# Homo sapiens HDLBP (Vigilin) [Q00341] (entries 1 to 252 of 1264)

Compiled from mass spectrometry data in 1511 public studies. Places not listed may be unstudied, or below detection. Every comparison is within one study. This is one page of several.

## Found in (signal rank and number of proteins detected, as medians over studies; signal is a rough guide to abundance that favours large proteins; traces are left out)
- K029A cells	rank 16 of 6600 (1 study)
- fibroblasts (Homo sapiens with Human betaherpesvirus 5)	rank 29 of 6900 (1 study)
- TIG-3 cells	rank 42 of 6700 (1 study)
- osteoblasts	rank 45 of 7100 (1 study)
- HFFF2 cells	rank 46 of 6700 (1 study)
- MRC-5 cells (Homo sapiens with Simian adenovirus Y25 with Severe acute respiratory syndrome coronavirus 2)	rank 49 of 5900 (1 study)
- HFFF-TERT fibroblasts (Homo sapiens with Vaccinia virus)	rank 54 of 6900 (2 studies, 44 to 63)
- HFFF-TERT fibroblasts	rank 54 of 6900 (2 studies, 46 to 61)
- 1BR3-hTERT cells	rank 63 of 7400 (1 study)
- HFFF2 cells (Homo sapiens with Human betaherpesvirus 5)	rank 62 of 6800 (1 study)
- SNU-C5 cells (Homo sapiens with Escherichia coli)	rank 83 of 9100 (1 study)
- fibroblasts (Homo sapiens with human cytomegalovirus)	rank 72 of 6600 (1 study)
- SNU-C5 cells	rank 80 of 8000 (1 study)
- Hep3B2.1-7 cells	rank 73 of 6600 (1 study)
- AC16 cells (Homo sapiens with Severe acute respiratory syndrome coronavirus 2)	rank 60 of 4400 (1 study)
- bone marrow stromal stem cells	rank 56 of 3700 (1 study)
- fibroblasts (Homo sapiens with Murine respirovirus)	rank 83 of 7300 (1 study)
- urothelial tumoroids	rank 61 of 3800 (1 study)
- MCF7 and T47D cells	rank 87 of 7400 (1 study)
- renal proximal tubular epithelial cells (Homo sapiens with BK polyomavirus)	rank 89 of 7500 (1 study)
- renal proximal tubular epithelial cells	rank 90 of 7500 (1 study)
- osteosarcoma cells	rank 88 of 7100 (1 study)
- urothelial cells (Homo sapiens with BK polyomavirus)	rank 94 of 7500 (1 study)
- luminal progenitor cells	rank 83 of 5800 (1 study)
- GSC456 glioblastoma stem cells	rank 93 of 7000 (1 study)
- urothelial cells	rank 97 of 7500 (1 study)
- SNU-423 cells	rank 91 of 6600 (1 study)
- cancer cell lines	rank 94 of 6900 (2 studies, 78 to 110)
- HFFF-TERT fibroblasts (Homo sapiens with Human betaherpesvirus 5)	rank 96 of 7000 (2 studies, 67 to 120)
- SGBS preadipocytes	rank 60 of 2600 (1 study)
- kidney tubular epithelial cells	rank 110 of 9200 (1 study)
- SK-N-SH cells (Homo sapiens with Severe acute respiratory syndrome coronavirus 2)	rank 82 of 4600 (1 study)
- HFFF-TERT fibroblasts (Homo sapiens with human cytomegalovirus)	rank 92 of 5800 (1 study)
- Huh7 cells (Homo sapiens with SARS coronavirus)	rank 100 of 6500 (1 study)
- pericytes	rank 100 of 6500 (1 study)
- giant cell tumor of bone cells	rank 110 of 7000 (1 study)
- cultured breast cell line	rank 110 of 6900 (1 study)
- NCI-H1568 cells	rank 110 of 7200 (1 study)
- myospheres	rank 67 of 2500 (1 study)
- SW1710 cells	rank 68 of 2500 (1 study)
- A549 cells (Homo sapiens with Simian adenovirus Y25 with Severe acute respiratory syndrome coronavirus 2)	rank 110 of 6400 (1 study)
- HK-2 cells (Homo sapiens with Severe acute respiratory syndrome coronavirus 2)	rank 90 of 4300 (1 study)
- OKF6/TERT1 cells	rank 88 of 4100 (1 study)
- cervical squamous cell carcinoma cells	rank 110 of 6300 (1 study)
- tumor	rank 110 of 6200 (1 study)
- C-28/I2 cells	rank 86 of 3800 (1 study)
- HCA2 fibroblasts	rank 63 of 2000 (1 study)
- bone marrow mesenchymal stem cells	rank 90 of 4000 (3 studies, 28 to 810)
- placenta barrier model	rank 120 of 7000 (1 study)
- LM2 cells	rank 120 of 7400 (1 study)
- mesangial cells	rank 120 of 6800 (1 study)
- pancreas	rank 86 of 3600 (6 studies, 68 to 840)
- pericytes (Homo sapiens with Human immunodeficiency virus 1 with Severe acute respiratory syndrome coronavirus 2)	rank 120 of 6500 (1 study)
- Tig120 fibroblasts	rank 87 of 3500 (1 study)
- valve interstitial cells	rank 130 of 7600 (1 study)
- urothelial tumor cells	rank 91 of 3700 (1 study)
- Hs 578T cells	rank 110 of 5600 (2 studies, 91 to 140)
- pericytes (Homo sapiens with Severe acute respiratory syndrome coronavirus 2)	rank 120 of 6500 (1 study)
- hepatic stellate cells	rank 130 of 6400 (1 study)
- cartilage chondrocytes	rank 90 of 3100 (1 study)
- ovarian clear cell carcinoma cells	rank 130 of 6100 (1 study)
- MEL202 R625G-DEG cells	rank 150 of 7900 (1 study)
- 1321N1 cells	rank 170 of 11000 (1 study)
- mesenchymal stem cells	rank 110 of 4800 (4 studies, 20 to 450)
- KM12L4a cells	rank 120 of 5600 (1 study)
- internal thoracic artery endothelial cells	rank 92 of 3000 (1 study)
- lentoid bodies	rank 160 of 8700 (1 study)
- RERF-LC-KJ cells	rank 97 of 3300 (1 study)
- RC-K8 cells	rank 150 of 7800 (1 study)
- Huh7 cells (Homo sapiens with Severe acute respiratory syndrome coronavirus 2)	rank 130 of 5900 (2 studies, 87 to 180)
- pleura	rank 130 of 5500 (1 study)
- astrocytes (Homo sapiens with Human immunodeficiency virus 1 with Severe acute respiratory syndrome coronavirus 2)	rank 130 of 5600 (1 study)
- synovial membrane	rank 150 of 7000 (1 study)
- HCCLM3 cells	rank 140 of 5800 (1 study)
- BJ-5ta cells	rank 150 of 6400 (1 study)
- MD55A3 cells	rank 170 of 7700 (1 study)
- GP2d cells	rank 150 of 6200 (1 study)
- CHME3 cells	rank 120 of 3800 (1 study)
- astrocytes (Homo sapiens with Severe acute respiratory syndrome coronavirus 2)	rank 150 of 5600 (1 study)
- HepAD38 cells	rank 130 of 4400 (1 study)
- Huh7 cells (Homo sapiens with MERS coronavirus)	rank 160 of 6900 (1 study)
- SCC13 cells	rank 130 of 4400 (1 study)
- UPMM3 cells	rank 110 of 3200 (1 study)
- embryoid bodies	rank 170 of 7200 (1 study)
- A549-hACE2 cells (Homo sapiens with Severe acute respiratory syndrome coronavirus 2)	rank 160 of 6700 (1 study)
- A549-hACE2 cells	rank 170 of 6700 (1 study)
- HLE-B3 cells	rank 140 of 4600 (1 study)
- pancreatic neuroendocrine neoplasm	rank 170 of 7000 (1 study)
- UPMM2 cells	rank 110 of 3000 (1 study)
- stem cell-derived cerebral organoids	rank 160 of 5600 (1 study)
- SK-MEL-28 cells	rank 180 of 7000 (2 studies, 120 to 240)
- meibomian gland carcinoma cells	rank 140 of 3800 (1 study)
- N/TERT-1 keratinocytes	rank 180 of 6900 (1 study)
- SW1990 cells	rank 180 of 7000 (1 study)
- coronary artery smooth muscle cells	rank 130 of 3600 (2 studies)
- skeletal muscle myotubes	rank 130 of 3400 (2 studies, 55 to 200)
- THP-1 macrophages (Homo sapiens with Vaccinia virus)	rank 190 of 7200 (1 study)
- BT-549 cells	rank 170 of 5900 (4 studies, 70 to 820)
- NCI-H929 cells	rank 210 of 8500 (1 study)
- DKFZ-BT66 cells	rank 170 of 5700 (1 study)
- myoblasts (Homo sapiens with Zika virus)	rank 130 of 3300 (1 study)
- liver sinusoidal endothelial cells	rank 190 of 6800 (1 study)
- hepatic progenitor cells	rank 140 of 3400 (1 study)
- HFF-1 cells (Homo sapiens with Human betaherpesvirus 5)	rank 170 of 5100 (1 study)
- iPSC-derived astrocytes (Homo sapiens with JC polyomavirus)	rank 210 of 7600 (1 study)
- HMC3 cells	rank 220 of 8100 (2 studies, 170 to 260)
- RD cells (Homo sapiens with Enterovirus A71)	rank 120 of 2600 (1 study)
- naive pluripotent stem cells	rank 160 of 4300 (1 study)
- 451Lu cells	rank 160 of 4000 (1 study)
- TEX cells	rank 210 of 6800 (1 study)
- MDA-MB-231-LM2 cells	rank 190 of 5600 (1 study)
- SKOV3-IP1 cells	rank 210 of 6300 (1 study)
- iPSC-derived cardioids	rank 180 of 4600 (1 study)
- TT cells	rank 240 of 8100 (1 study)
- T2 cells	rank 180 of 4700 (1 study)
- WI-38 cells	rank 130 of 2500 (1 study)
- hTERT RPE-1 cells	rank 230 of 7100 (3 studies, 74 to 250)
- PNT1A cells	rank 200 of 5300 (1 study)
- 293T cells (Homo sapiens with Severe acute respiratory syndrome coronavirus 2)	rank 240 of 7600 (1 study)
- exocrine pancreas parenchyma	rank 140 of 2500 (1 study)
- KBM-7 cells	rank 250 of 7500 (1 study)
- OCI-Ly1 cells	rank 260 of 7900 (1 study)
- MRC-5 cells	rank 170 of 3500 (3 studies, 59 to 380)
- mammary epithelial and breast cancer cell lines	rank 190 of 4300 (1 study)
- Caco-2 cells (Homo sapiens with Severe acute respiratory syndrome coronavirus 2)	rank 210 of 5100 (4 studies, 120 to 550)
- bladder cancer cell lines	rank 200 of 4900 (1 study)
- LS180 cells	rank 300 of 11000 (1 study)
- skin fibroblasts	rank 180 of 3900 (10 studies, middle half 160 to 310)
- dental pulp stem cells	rank 200 of 4400 (1 study)
- ABC-1 cells	rank 170 of 3300 (1 study)
- LNCaP AI cells	rank 250 of 6700 (1 study)
- trophectoderm stem cells	rank 170 of 3000 (1 study)
- iPSC-derived retinal pigment epithelium	rank 270 of 7600 (1 study)
- low-grade serous ovarian carcinoma cell lines	rank 230 of 5500 (1 study)
- CHP-212 cells	rank 140 of 1900 (1 study)
- Patu-T cells	rank 170 of 2800 (1 study)
- iPSC-derived neuronal cells	rank 280 of 7600 (1 study)
- brain microvascular endothelial cells	rank 220 of 4900 (5 studies, 190 to 310)
- lymphoblastoid cells	rank 190 of 3600 (2 studies, 170 to 220)
- UPMD2 cells	rank 180 of 3200 (1 study)
- MDA-MB-468 cells	rank 240 of 5600 (5 studies, 160 to 530)
- Panc 10.05 cells	rank 240 of 5500 (1 study)
- Ewing sarcoma xenograft tumors (Homo sapiens with Mus musculus)	rank 250 of 5600 (1 study)
- myoblasts	rank 170 of 2700 (2 studies, 130 to 210)
- QH cells	rank 200 of 3500 (1 study)
- BT40 cells	rank 220 of 4600 (1 study)
- HaCaT cells (Homo sapiens with Human alphaherpesvirus 1)	rank 250 of 5800 (1 study)
- bone marrow plasma cells	rank 230 of 4900 (2 studies, 61 to 410)
- GAMG cells	rank 280 of 7000 (2 studies, 240 to 310)
- SU.86.86 cells	rank 300 of 7900 (1 study)
- retinal pigment epithelium	rank 280 of 7100 (1 study)
- fibroblasts	rank 260 of 5700 (6 studies, 32 to 530)
- DKFZ-BT40 cells	rank 260 of 5600 (1 study)
- dermal lymphatic endothelial cells	rank 240 of 4600 (1 study)
- D283 Med cells	rank 350 of 9600 (1 study)
- tumor pericytes	rank 270 of 5600 (1 study)
- HBEC3-KT cells	rank 240 of 4600 (1 study)
- gastric cancer cell lines	rank 310 of 7500 (1 study)
- BJ fibroblasts	rank 180 of 2500 (1 study)
- U251 cells	rank 270 of 5400 (3 studies, 240 to 860)
- RPE1 cells	rank 200 of 3000 (5 studies, 120 to 330)
- ERα-CALUX cells	rank 250 of 4700 (1 study)
- dermal fibroblasts	rank 270 of 5300 (10 studies, middle half 220 to 340)
- limbal epithelial stem cells	rank 240 of 4100 (1 study)
- NCI-H838 cells	rank 220 of 3100 (1 study)
- iPSC-derived neural cells	rank 350 of 8300 (1 study)
- WPMY-1 cells	rank 210 of 3100 (1 study)
- bronchial epithelial cells (Homo sapiens with Severe acute respiratory syndrome coronavirus 2)	rank 280 of 5400 (1 study)
- podocytes	rank 200 of 2700 (2 studies, 190 to 210)
- bone marrow stromal cells	rank 210 of 2800 (2 studies, 180 to 230)
- pancreatic duct-like organoids	rank 280 of 5200 (2 studies, 170 to 400)
- MM6 cells	rank 300 of 5900 (1 study)
- NCI-H1650 cells	rank 230 of 3300 (1 study)
- cancer-associated fibroblasts	rank 320 of 6700 (2 studies, 30 to 610)
- NCH82 cells	rank 200 of 2600 (1 study)
- A-498 cells	rank 290 of 5300 (2 studies, 130 to 450)
- HPNE cells	rank 280 of 4900 (1 study)
- adipose-derived stem cells	rank 220 of 3100 (1 study)
- iPSC-derived endothelial cells	rank 330 of 6700 (1 study)
- ovarian carcinoma	rank 260 of 4400 (1 study)
- A549-ACE2 cells	rank 300 of 5700 (3 studies, 85 to 630)
- A673 cells	rank 310 of 5900 (2 studies, 230 to 390)
- breast cell lines	rank 190 of 2300 (1 study)
- SCaBER cells	rank 290 of 5400 (1 study)
- bronchial epithelial cells (Homo sapiens with Severe acute respiratory syndrome-related coronavirus)	rank 300 of 5400 (1 study)
- HBLAK cells	rank 200 of 2400 (1 study)
- SUM159PT cells	rank 300 of 5600 (6 studies, 97 to 1200)
- pancreatic stroma	rank 180 of 2000 (1 study)
- cultured cancer cells	rank 370 of 8300 (1 study)
- SiHa cells (Homo sapiens with Human papillomavirus type 16)	rank 260 of 3900 (1 study)
- N/TERT keratinocytes	rank 280 of 4700 (1 study)
- decidua	rank 180 of 1900 (1 study)
- A549-ACE2 cells (Homo sapiens with Severe acute respiratory syndrome coronavirus 2)	rank 310 of 5700 (3 studies, 93 to 680)
- SK-OV-3 cells	rank 260 of 3900 (5 studies, 200 to 660)
- Flp-In T-REx 293 cells	rank 380 of 8300 (1 study)
- cholangiocytes	rank 360 of 7500 (1 study)
- Mono-Mac-6 cells	rank 330 of 6000 (1 study)
- olfactory neuroepithelial cells	rank 230 of 2900 (1 study)
- KYSE-270 cells	rank 390 of 8300 (1 study)
- VL-17A cells	rank 340 of 6100 (1 study)
- hTERT-BJ-5ta fibroblasts	rank 210 of 2300 (1 study)
- A1847 cells	rank 290 of 4400 (1 study)
- HepG2 cells	rank 340 of 5800 (21 studies, middle half 180 to 580)
- A549 cells (Homo sapiens with Influenza A virus)	rank 370 of 7100 (4 studies, 280 to 830)
- NALM-6 cells	rank 400 of 8100 (1 study)
- COR-L24 cells	rank 410 of 8500 (1 study)
- chorionic villi	rank 150 of 1100 (2 studies, 20 to 280)
- 3D bone model	rank 260 of 3300 (1 study)
- exocrine pancreas	rank 340 of 5800 (2 studies, 280 to 410)
- A549 cells (Homo sapiens with Human adenovirus C serotype 5)	rank 340 of 5600 (1 study)
- Ewing sarcoma cells	rank 390 of 7300 (1 study)
- WM239A cells	rank 390 of 7200 (1 study)
- hepatocyte-like cells	rank 260 of 3300 (1 study)
- pancreatic tumor	rank 330 of 5100 (4 studies, 190 to 380)
- ARPE-19 cells	rank 370 of 6600 (2 studies, 120 to 620)
- bronchial epithelial cells	rank 280 of 3700 (3 studies, 250 to 330)
- SNU-387 cells	rank 370 of 6300 (2 studies, 200 to 530)
- OV81.2 cells	rank 390 of 7200 (1 study)
- HFF cells infected with parasites (Toxoplasma gondii with Homo sapiens)	rank 290 of 4000 (1 study)
- KM12 cells	rank 340 of 5500 (2 studies, 280 to 410)
- A549 cells	rank 370 of 6200 (32 studies, middle half 210 to 740)
- metastatic pancreatic ductal adenocarcinoma tumor	rank 400 of 7000 (1 study)
- LX-2 cells	rank 410 of 7300 (2 studies, 380 to 440)
- RKO cells	rank 350 of 5200 (9 studies, middle half 280 to 530)
- NCM460 cells	rank 180 of 1300 (1 study)
- liver microtissues	rank 180 of 1300 (1 study)
- pancreatic tumor epithelium	rank 280 of 3200 (1 study)
- PC-3 cells	rank 380 of 5800 (10 studies, middle half 330 to 640)
- LS1034 cells	rank 460 of 7900 (1 study)
- liver spheroids	rank 310 of 3700 (2 studies, 230 to 400)
- iPSC-derived cardiac cells	rank 430 of 6800 (1 study)
- NCI-H1975 cells	rank 380 of 5500 (2 studies, 210 to 560)
- SCC61 cells	rank 300 of 3300 (1 study)
- A549 cells (Homo sapiens with Severe acute respiratory syndrome coronavirus 2)	rank 330 of 4100 (4 studies, 100 to 630)
- honeycomb cyst airway	rank 310 of 3500 (1 study)
- gingival fibroblasts (Homo sapiens with Human alphaherpesvirus 1)	rank 380 of 5200 (1 study)
- aortic smooth muscle cells	rank 380 of 5300 (1 study)
- SK-N-SH cells (Homo sapiens with West Nile virus)	rank 300 of 3200 (1 study)
- bone marrow mesenchymal stromal cells	rank 370 of 4800 (2 studies, 180 to 560)
- induced pluripotent stem cells	rank 440 of 7000 (20 studies, middle half 300 to 690)
- SIG-M5 cells	rank 410 of 5800 (1 study)
- 786-O cells	rank 220 of 1600 (3 studies, 200 to 380)
- lung tumor	rank 370 of 4700 (5 studies, 120 to 1200)
- A549 cells (Homo sapiens with Influenza B virus)	rank 400 of 5300 (1 study)
- UM-UC-3 cells	rank 350 of 4100 (2 studies, 200 to 500)
- HFE145 cells	rank 270 of 2400 (1 study)
- H226 cells	rank 310 of 3100 (1 study)
- U-87 MG cells	rank 400 of 5200 (4 studies, 160 to 840)
- iPSC-derived myoblasts	rank 420 of 5700 (1 study)
- Expi293F cells	rank 320 of 3400 (1 study)
- RD cells	rank 490 of 7700 (2 studies, 440 to 530)
- ovarian tumor	rank 480 of 7300 (3 studies, 260 to 1100)